# Transportin-3 (Tnpo-SR), Drosophila melanogaster

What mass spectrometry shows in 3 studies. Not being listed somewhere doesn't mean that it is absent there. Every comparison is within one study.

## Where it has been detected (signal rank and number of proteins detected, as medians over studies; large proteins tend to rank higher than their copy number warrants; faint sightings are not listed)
- S2R+ cells: no. 1700 of 4200 (1 study)
- testis: no. 3200 of 5700 (1 study)
- prepupa: no. 4300 of 6900 (1 study)